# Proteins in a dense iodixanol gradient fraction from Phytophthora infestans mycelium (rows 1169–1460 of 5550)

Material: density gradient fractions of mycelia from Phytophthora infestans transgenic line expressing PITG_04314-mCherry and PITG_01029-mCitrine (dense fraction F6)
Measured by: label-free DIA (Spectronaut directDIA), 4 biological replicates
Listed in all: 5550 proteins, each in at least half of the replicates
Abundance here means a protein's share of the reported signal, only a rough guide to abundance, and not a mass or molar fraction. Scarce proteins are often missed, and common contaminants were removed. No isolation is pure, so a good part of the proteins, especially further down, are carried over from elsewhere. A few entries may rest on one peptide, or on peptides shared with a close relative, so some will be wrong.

rank	gene_name	description	amount (ppm)	seen_in
1169	PITG_21661	eukaryotic initiation factor 4E, putative	53	4/4
1170	PITG_09413	sterol 3-beta-glucosyltransferase, putative	53	4/4
1171	PITG_01703	ADP-ribosylation factor GTPase-activating protein, putative	53	4/4
1172	PITG_18776	cytochrome c1, mitochondrial precursor	53	4/4
1173	PITG_13415	protein kinase, putative	53	4/4
1174	PITG_02536	U3 small nucleolar RNA-associated protein 18	53	4/4
1175	PITG_03738	2-isopropylmalate synthase	53	4/4
1176	PITG_02642	pyruvate dehydrogenase	53	4/4
1177	PITG_08584	conserved hypothetical protein	53	4/4
1178	PITG_14557	conserved hypothetical protein	53	4/4
1179	PITG_21127	adenine phosphoribosyltransferase, putative	53	4/4
1180	PITG_01478	conserved hypothetical protein	52	4/4
1181	PITG_09942	DEAD/DEAH box RNA helicase, putative	52	4/4
1182	PITG_20152	conserved hypothetical protein	52	4/4
1183	PITG_02146	conserved hypothetical protein	52	4/4
1184	PITG_09438	conserved hypothetical protein	52	4/4
1185	PITG_07230	HECT E3 ubiquitin ligase, putative	52	4/4
1186	PITG_00410	bystin	52	4/4
1187	PITG_21410	elicitin-like protein INF4	52	4/4
1188	PITG_11045	50S ribosomal protein L20, putative	52	3/4
1189	PITG_10063	omega-3 fatty acid desaturase, endoplasmic reticulum, putative	52	4/4
1190	PITG_00720	acetyl-coenzyme A synthetase	52	4/4
1191	PITG_06749	bifunctional dihydrofolate reductase-thymidylate synthase 2	51	4/4
1192	PITG_02992	tyrosyl-tRNA synthetase, putative	51	4/4
1193	PITG_10979	elongation factor 1-gamma, putative	51	4/4
1194	PITG_13399	asparagine synthetase	51	4/4
1195	PITG_17593	conserved hypothetical protein	51	4/4
1196	PITG_06868	RNA-binding protein, putative	51	4/4
1197	PITG_01514	protoporphyrinogen oxidase, putative	51	4/4
1198	PITG_03252	alpha-soluble NSF attachment protein, putative	51	4/4
1199	PITG_01479	pre-mRNA-splicing factor prp46, putative	51	4/4
1200	PITG_02494	conserved hypothetical protein	51	4/4
1201	PITG_00841	conserved hypothetical protein	51	4/4
1202	PITG_19174	phosphoglucomutase, putative	51	4/4
1203	PITG_09221	glutaredoxin, putative	51	4/4
1204	PITG_02478	DEAD/DEAH box RNA helicase, putative	50	4/4
1205	PITG_09995	conserved hypothetical protein	50	4/4
1206	PITG_20715	deoxyribodipyrimidine photolyase, putative	50	4/4
1207	PITG_17133	6,7-dimethyl-8-ribityllumazine synthase	50	4/4
1208	PITG_14658	conserved hypothetical protein	50	4/4
1209	PITG_18246	conserved hypothetical protein	50	4/4
1210	PITG_17262	ethanolamine-phosphate cytidylyltransferase, putative	50	3/4
1211	PITG_13131	nucleolar complex protein, putative	50	4/4
1212	PITG_09348	glutaredoxin, putative	50	4/4
1213	PITG_10707	PpiC-type peptidyl-prolyl cis-trans isomerase, putative	50	4/4
1214	PITG_13015	conserved hypothetical protein	49	4/4
1215	PITG_01543	NADPH-dependent diflavin oxidoreductase, putative	49	4/4
1216	PITG_09611	small ubiquitin-like modifier (SUMO), putative	49	4/4
1217	PITG_03157	DEAD/DEAH box RNA helicase, putative	49	4/4
1218	PITG_05805	tryptophan synthase	49	4/4
1219	PITG_13762	flavodoxin-like protein	49	4/4
1220	PITG_01408	D-isomer specific 2-hydroxyacid dehydrogenase, putative	49	4/4
1221	PITG_14612	NADH dehydrogenase iron-sulfur protein 8, mitochondrial precursor	49	4/4
1222	PITG_06869	conserved hypothetical protein	49	4/4
1223	PITG_17516	S-adenosylmethionine synthetase 2	49	4/4
1224	PITG_06342	conserved hypothetical protein	49	4/4
1225	PITG_03593	alanine aminotransferase 2	49	4/4
1226	PITG_12646	Crinkler (CRN) family protein	49	4/4
1227	PITG_03142	hsp90-like protein	49	4/4
1228	PITG_22661	Nitric oxide dioxygenase (Pi-NOD1)	49	4/4
1229	PITG_04426	DNA polymerase alpha-associated DNA helicase A, putative	49	4/4
1230	PITG_10481	conserved hypothetical protein	48	4/4
1231	PITG_06619	ADP-ribosylation factor family	48	4/4
1232	PITG_00632	dolichyl-diphosphooligosaccharide-protein glycosyltransferase subunit STT3A, putative	48	4/4
1233	PITG_17725	conserved hypothetical protein	48	4/4
1234	PITG_17068	conserved hypothetical protein	48	4/4
1235	PITG_15568	conserved hypothetical protein	48	4/4
1236	PITG_02805	DNA mismatch repair protein Msh2, putative	48	4/4
1237	PITG_19213	mitogen-activated protein kinase, putative	48	4/4
1238	PITG_05126	splicing factor 3A subunit, putative	48	4/4
1239	PITG_17599	poly	48	4/4
1240	PITG_12678	ribosome production factor 1, putative	48	4/4
1241	PITG_00545	nucleoredoxin, putative	47	4/4
1242	PITG_10461	conserved hypothetical protein	47	4/4
1243	PITG_12162	RNA-binding protein, putative	47	4/4
1244	PITG_08441	conserved hypothetical protein	47	4/4
1245	PITG_04010	APS kinase/ATP sulfurlyase/pyrophosphatase fusion protein	47	4/4
1246	PITG_08777	conserved hypothetical protein	47	4/4
1247	PITG_00703	2,4-dienoyl-CoA reductase	47	4/4
1248	PITG_07110	cleavage and polyadenylation specificity factor subunit 3	47	4/4
1249	PITG_08795	conserved hypothetical protein	47	4/4
1250	PITG_15100	histidine ammonia-lyase	47	4/4
1251	PITG_20839	conserved hypothetical protein	47	4/4
1252	PITG_05578	catalase-peroxidase, putative	47	4/4
1253	PITG_08680	conserved hypothetical protein	47	4/4
1254	PITG_08376	conserved hypothetical protein	47	4/4
1255	PITG_13150	phosphatidylinositol kinase	47	4/4
1256	PITG_07955	xaa-Pro dipeptidase, metalloprotease family M24B, putative	47	4/4
1257	PITG_12099	serine protease family S09A, putative	47	4/4
1258	PITG_15564	conserved hypothetical protein	47	4/4
1259	PITG_18375	UDP-glucose 6-dehydrogenase	47	4/4
1260	PITG_10207	Mitochondrial Carrier (MC) Family	46	4/4
1261	PITG_21601	conserved hypothetical protein	46	4/4
1262	PITG_13809	Rab18 family GTPase, putative	46	4/4
1263	PITG_11413	conserved hypothetical protein	46	4/4
1264	PITG_20374	conserved hypothetical protein	46	4/4
1265	PITG_01710	conserved hypothetical protein	46	4/4
1266	PITG_01447	serine protease family S10, putative	46	4/4
1267	PITG_13460	conserved hypothetical protein	46	4/4
1268	PITG_17992	P-3 complex subunit mu, putative	46	4/4
1269	PITG_00715	thioredoxin, putative	45	4/4
1270	PITG_05318	N-(5'-phosphoribosyl)anthranilate isomerase indole-3-glycerol-phosphate synthase, putative	45	4/4
1271	PITG_06827	DEAD/DEAH box RNA helicase, putative	45	4/4
1272	PITG_08926	adherance factor, putative	45	4/4
1273	PITG_00188	kinesin-like protein	45	4/4
1274	PITG_01127	conserved hypothetical protein	45	4/4
1275	PITG_14697	cystathionine beta-synthase	45	4/4
1276	PITG_10460	conserved hypothetical protein	45	4/4
1277	PITG_03342	sorting and assembly machinery component 50	45	4/4
1278	PITG_17091	histone chaperone ASF1-like protein	45	4/4
1279	PITG_01737	DNA damage-binding protein, putative	44	4/4
1280	PITG_03821	conserved hypothetical protein	44	4/4
1281	PITG_06514	calmodulin	44	4/4
1282	PITG_02725	conserved hypothetical protein	44	4/4
1283	PITG_13296	aldose 1-epimerase, putative	44	4/4
1284	PITG_08111	oxidoreductase htatip2-like protein	44	4/4
1285	PITG_07656	ubiquitin-specific protease, putative	44	4/4
1286	PITG_17786	argininosuccinate lyase	44	4/4
1287	PITG_02711	oligopeptidase A, putative	44	4/4
1288	PITG_03754	protein kinase, putative	44	4/4
1289	PITG_07971	conserved hypothetical protein	44	4/4
1290	PITG_10167	eukaryotic translation initiation factor 4 gamma 2, putative	44	4/4
1291	PITG_19532	cleavage and polyadenylation specificity factor subunit, putative	44	4/4
1292	PITG_10857	ubiquitin fusion degradation protein, putative	44	4/4
1293	PITG_09285	conserved hypothetical protein	44	4/4
1294	PITG_15154	conserved hypothetical protein	44	3/4
1295	PITG_10264	D-3-phosphoglycerate dehydrogenase	44	4/4
1296	PITG_06579	conserved hypothetical protein	44	4/4
1297	PITG_18655	conserved hypothetical protein	43	4/4
1298	PITG_00492	cytochrome c peroxidase, mitochondrial precursor	43	4/4
1299	PITG_09862	conserved hypothetical protein	43	4/4
1300	PITG_10324	atlastin-like protein	43	4/4
1301	PITG_19639	conserved hypothetical protein	43	4/4
1302	PITG_12670	conserved hypothetical protein	43	4/4
1303	PITG_04824	conserved hypothetical protein	43	4/4
1304	PITG_05635	conserved hypothetical protein	43	4/4
1305	PITG_04710	conserved hypothetical protein	43	4/4
1306	PITG_14362	vacuolar proton translocating ATPase A subunit, putative	43	4/4
1307	PITG_01694	peptidyl-prolyl cis-trans isomerase 1	43	4/4
1308	PITG_03574	serine/threonine-protein phosphatase 4 catalytic subunit	43	4/4
1309	PITG_14260	FACT complex subunit SSRP1, putative	43	4/4
1310	PITG_12753	importin subunit alpha, putative	43	4/4
1311	PITG_12155	flagellar peptidyl-prolyl cis-trans isomerase	43	4/4
1312	PITG_02161	conserved hypothetical protein	43	4/4
1313	PITG_06380	conserved hypothetical protein	43	4/4
1314	PITG_11170	histone-binding protein RBBP4	43	4/4
1315	PITG_08136	conserved hypothetical protein	43	4/4
1316	PITG_10725	ribosomal RNA processing protein 1	43	4/4
1317	PITG_15173	conserved hypothetical protein	43	4/4
1318	PITG_00648	periodic tryptophan protein, putative	43	4/4
1319	PITG_00380	sphingosine-1-phosphate lyase, putative	43	4/4
1320	PITG_06429	HECT E3 ubiquitin ligase, putative	43	4/4
1321	PITG_07051	Poly(A)-specific ribonuclease PARN-like protein	43	4/4
1322	PITG_03323	integrator complex subunit, putative	42	4/4
1323	PITG_03938	conserved hypothetical protein	42	4/4
1324	PITG_03351	DNA mismatch repair protein Msh6, putative	42	4/4
1325	PITG_00078	kinesin-like protein	42	4/4
1326	PITG_00719	acetyl-coenzyme A synthetase	42	4/4
1327	PITG_05174	conserved hypothetical protein	42	4/4
1328	PITG_06991	FHA domain-interacting nucleolar phosphoprotein, putative	42	4/4
1329	PITG_03276	U4/U6.U5 tri-snRNP-associated protein, putative	42	4/4
1330	PITG_09937	dolichol-phosphate mannosyltransferase	42	4/4
1331	PITG_19665	conserved hypothetical protein	42	4/4
1332	PITG_09241	conserved hypothetical protein	42	4/4
1333	PITG_03262	double stranded RNA binding, putative	42	4/4
1334	PITG_09456	nitroreductase family, putative	42	4/4
1335	PITG_14722	12-oxophytodienoate reductase, putative	42	4/4
1336	PITG_02048	conserved hypothetical protein	41	4/4
1337	PITG_05448	conserved hypothetical protein	41	4/4
1338	PITG_01417	serine/threonine-protein phosphatase PP2A	41	4/4
1339	PITG_12691	conserved hypothetical protein	41	4/4
1340	PITG_19128	conserved hypothetical protein	41	4/4
1341	PITG_06899	conserved hypothetical protein	41	4/4
1342	PITG_02557	tRNA-dihydrouridine synthase 3	41	4/4
1343	PITG_12108	conserved hypothetical protein	41	4/4
1344	PITG_05450	conserved hypothetical protein	41	4/4
1345	PITG_13079	peptidylprolyl isomerase domain and WD repeat-containing protein 1	41	4/4
1346	PITG_05410	transmembrane protein, putative	41	4/4
1347	PITG_00839	conserved hypothetical protein	41	4/4
1348	PITG_14110	endoplasmic reticulum-Golgi intermediate compartment protein, putative	41	4/4
1349	PITG_05690	ubiquitin activating enzyme, E1 family, putative	41	4/4
1350	PITG_03791	splicing factor, arginine/serine-rich, putative	41	4/4
1351	PITG_11531	conserved hypothetical protein	41	4/4
1352	PITG_01920	ubiquitin-specific protease, putative	41	4/4
1353	PITG_16591	Crinkler (CRN) family protein	41	4/4
1354	PITG_09243	rRNA methyltransferase, putative	41	4/4
1355	PITG_15392	leukotriene A-4 hydrolase-like protein	41	4/4
1356	PITG_16813	Rio kinase	41	4/4
1357	PITG_01925	transmembrane protein, putative	40	3/4
1358	PITG_00787	CRM1 C terminal Exportin 1-like protein	40	4/4
1359	PITG_02261	C2 domain-containing protein, putative	40	4/4
1360	PITG_13757	conserved hypothetical protein	40	4/4
1361	PITG_01045	tRNA pseudouridine synthase D (TruD), putative	40	4/4
1362	PITG_13380	guanine nucleotide-binding protein-like 3	40	4/4
1363	PITG_12818	glutamate carboxypeptidase, putative	40	4/4
1364	PITG_15785	conserved hypothetical protein	40	4/4
1365	PITG_02135	conserved hypothetical protein	40	4/4
1366	PITG_10089	NAD-dependent epimerase/dehydratase, putative	40	4/4
1367	PITG_05501	Non-selective Cation Channel-2 (NSCC2) Family	40	4/4
1368	PITG_12111	conserved hypothetical protein	40	4/4
1369	PITG_03650	conserved hypothetical protein	40	4/4
1370	PITG_03336	GTP-binding protein TypA/BipA, putative	40	4/4
1371	PITG_20205	integrator complex subunit 3, putative	40	4/4
1372	PITG_02547	transcription initiation factor TFIID subunit 1, putative	40	4/4
1373	PITG_10932	dipeptidyl peptidase, putative	40	4/4
1374	PITG_03987	DEAD/DEAH box RNA helicase, putative	40	4/4
1375	PITG_07062	aspartyl/glutamyl-tRNA(Asn/Gln) amidotransferase subunit B	40	4/4
1376	PITG_16376	conserved hypothetical protein	40	4/4
1377	PITG_01689	hydroxyacylglutathione hydrolase, putative	40	4/4
1378	PITG_20780		40	4/4
1379	PITG_00702	conserved hypothetical protein	39	4/4
1380	PITG_07546	replication protein A 32 kDa subunit, putative	39	4/4
1381	PITG_21000	conserved hypothetical protein	39	4/4
1382	PITG_16856	hypoxanthine-guanine phosphoribosyltransferase, putative	39	4/4
1383	PITG_03017	integrator complex subunit, putative	39	4/4
1384	PITG_05409	conserved hypothetical protein	39	4/4
1385	PITG_03780	tRNA wybutosine-synthesizing protein, putative	39	4/4
1386	PITG_00216	conserved hypothetical protein	39	4/4
1387	PITG_06741	conserved hypothetical protein	39	4/4
1388	PITG_12939	conserved hypothetical protein	39	4/4
1389	PITG_13751	conserved hypothetical protein	39	4/4
1390	PITG_03179	conserved hypothetical protein	39	4/4
1391	PITG_21151	Annexin (Annexin) Family	39	4/4
1392	PITG_06695	conserved hypothetical protein	39	4/4
1393	PITG_18417	conserved hypothetical protein	39	4/4
1394	PITG_15871	nucleolar protein, putative	39	4/4
1395	PITG_03523	general transcription factor IIH subunit, putative	39	4/4
1396	PITG_09866	tRNA (adenine-N(1)-)-methyltransferase non-catalytic subunit trm6, putative	38	4/4
1397	PITG_05226	conserved hypothetical protein	38	4/4
1398	PITG_09536	phosphoribosylaminoimidazole-succinocarboxamide synthase	38	4/4
1399	PITG_01076	ATPase AFG2 protein	38	4/4
1400	PITG_13827	conserved hypothetical protein	38	4/4
1401	PITG_08452	conserved hypothetical protein	38	4/4
1402	PITG_04774	conserved hypothetical protein	38	4/4
1403	PITG_12310	conserved hypothetical protein	38	4/4
1404	PITG_14181	long-chain fatty acid transporter, putative	38	4/4
1405	PITG_02211	UV excision repair protein RAD23	38	4/4
1406	PITG_04131	glycoside hydrolase, putative	38	4/4
1407	PITG_01110	12-oxophytodienoate reductase, putative	38	4/4
1408	PITG_12499	conserved hypothetical protein	38	4/4
1409	PITG_17753	NADP-dependent malic enzyme	38	4/4
1410	PITG_22117	transglutaminase elicitor-like protein	38	4/4
1411	PITG_10822	Mitochondrial Protein Translocase (MPT) Family	38	4/4
1412	PITG_11764	conserved hypothetical protein	38	4/4
1413	PITG_08061	hydroxyacyl-coenzyme A dehydrogenase, mitochondrial precursor	38	4/4
1414	PITG_03876	U3 small nucleolar RNA-interacting protein, putative	38	4/4
1415	PITG_08529	conserved hypothetical protein	38	4/4
1416	PITG_03789	conserved hypothetical protein	38	4/4
1417	PITG_14613	conserved hypothetical protein	38	4/4
1418	PITG_03329	conserved hypothetical protein	38	4/4
1419	PITG_01559	conserved hypothetical protein	38	4/4
1420	PITG_01317	conserved hypothetical protein	38	4/4
1421	PITG_12169	polycomb-like protein	38	4/4
1422	PITG_01193	aspartate aminotransferase, putative	37	4/4
1423	PITG_06762	conserved hypothetical protein	37	4/4
1424	PITG_08447	exonuclease, putative	37	4/4
1425	PITG_13991	nicotinate phosphoribosyltransferase, putative	37	4/4
1426	PITG_11729	conserved hypothetical protein	37	4/4
1427	PITG_18717	H/ACA ribonucleoprotein complex subunit 3	37	4/4
1428	PITG_16023	transcription initiation factor TFIID subunit, putative	37	4/4
1429	PITG_02330	conserved hypothetical protein	37	3/4
1430	PITG_05140	L-threonine 3-dehydrogenase, putative	37	4/4
1431	PITG_07960	alpha-tubulin, putative	37	4/4
1432	PITG_04644	mRNA cap guanine-N7 methyltransferase, putative	37	4/4
1433	PITG_02286	chromatin-remodeling complex ATPase chain, putative	37	4/4
1434	PITG_20288	conserved hypothetical protein	37	4/4
1435	PITG_05840	cytochrome b-c1 complex subunit Rieske, putative	37	4/4
1436	PITG_14399	pre-mRNA-processing factor, putative	37	4/4
1437	PITG_00695	importin, putative	37	4/4
1438	PITG_17110	conserved hypothetical protein	37	4/4
1439	PITG_11114	conserved hypothetical protein	37	4/4
1440	PITG_08886	DEAD/DEAH box RNA helicase, putative	37	4/4
1441	PITG_12517	CAAX prenyl protease 1	37	4/4
1442	PITG_21187	myoferlin-like protein	37	4/4
1443	PITG_06852	ATP-binding Cassette (ABC) Superfamily	37	4/4
1444	PITG_00407	serine/threonine-protein kinase	36	4/4
1445	PITG_07296	nucleolar protein 10, putative	36	4/4
1446	PITG_07888	conserved hypothetical protein	36	4/4
1447	PITG_03530	alpha-aminoadipic semialdehyde synthase, putative	36	4/4
1448	PITG_03020	cysteine protease family C01A, putative	36	4/4
1449	PITG_00625	monooxygenase, putative	36	4/4
1450	PITG_07053	conserved hypothetical protein	36	4/4
1451	PITG_20688	mRNA turnover protein 4	36	4/4
1452	PITG_05520	glutamine-dependent NAD(+) synthetase, putative	36	4/4
1453	PITG_11086	HIT domain-containing protein, putative	36	4/4
1454	PITG_03148	Rab7 family GTPase, putative	36	4/4
1455	PITG_16741	isoleucyl-tRNA synthetase	36	4/4
1456	PITG_02902	carbohydrate esterase, putative	36	4/4
1457	PITG_06828	trehalose-phosphatase, putative	36	4/4
1458	PITG_18712	conserved hypothetical protein	36	4/4
1459	PITG_05762	Cullin family protein, putative	36	4/4
1460	PITG_07790	peroxisomal (S)-2-hydroxy-acid oxidase, putative	36	4/4